Phosphorylation sites in human SKOV3 ovarian cancer cells after PIK3R2 siRNA knockdown versus nonspecific siRNA

PIK3R2 encodes p85β, a regulatory subunit of class IA phosphatidylinositol 3-kinase that binds the p110 catalytic subunit and couples it to activated receptor tyrosine kinases. SKOV3 ovarian cancer cells were transfected with siRNA against PIK3R2 or with a nonspecific control siRNA. Phosphopeptides were enriched on TiO2 beads and quantified by label-free mass spectrometry. The study asked which proteins change phosphorylation when p85β is depleted, with a focus on the ubiquitin and autophagy machinery that degrades the receptor kinase AXL.

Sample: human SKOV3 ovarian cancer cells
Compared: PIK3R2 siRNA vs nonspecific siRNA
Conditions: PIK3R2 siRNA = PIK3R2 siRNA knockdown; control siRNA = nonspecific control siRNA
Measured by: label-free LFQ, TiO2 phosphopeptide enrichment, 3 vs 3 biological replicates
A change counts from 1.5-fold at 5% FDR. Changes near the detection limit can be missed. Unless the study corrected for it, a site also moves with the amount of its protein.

Of 75 phosphorylation sites tested, 4 were higher and 3 lower in “PIK3R2 siRNA” than in “control siRNA”.

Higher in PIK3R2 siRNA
SWI/SNF-related matrix-associated actin-dependent regulator of chromatin subfamily A member 4 (SMARCA4 S1631) [P51532]: 4.1×, 3/3 agree; Heat shock protein HSP 90-beta (HSP90AB1/HSP90AB2P S255) [P08238]: 2.4×, 3/3 agree; Heat shock protein HSP 90-alpha (HSP90AA1 S263) [P07900]: 1.9×, 3/3 agree; PC4 and SFRS1-interacting protein (PSIP1 S275) [O75475]: 1.6×, 3/3 agree.

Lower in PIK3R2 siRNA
Formin-like protein 1 (FMNL1 S1031) [O95466]: 2.3×, 3/3 agree; Serine/arginine repetitive matrix protein 1 (SRRM1 T220) [Q8IYB3]: 2×, 2/2 agree; DIS3-like exonuclease 2 (DIS3L2 S875) [Q8IYB7]: 1.9×, 3/3 agree.

Both HSP90 paralogs gain phosphorylation at equivalent sites in the charged linker, HSP90-alpha S263 and HSP90-beta S255, so the two readings support each other. Site intensities are not corrected for the amount of each protein, so a shift can reflect either phosphorylation or protein level.